Equus caballus OARD1 (O-acyl-ADP-ribose deacylase 1)

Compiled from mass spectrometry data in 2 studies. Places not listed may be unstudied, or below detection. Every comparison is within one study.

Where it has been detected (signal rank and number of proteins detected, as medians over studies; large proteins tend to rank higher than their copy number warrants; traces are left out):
- superficial digital flexor tendon [rank 2800 of 4600 (1 study)]
- common digital extensor tendon [rank 2700 of 3800 (1 study)]
- left ventricle [rank 3100 of 4500 (1 study)]
- right ventricle [rank 3100 of 4600 (1 study)]
- right atrium [rank 3300 of 4800 (1 study)]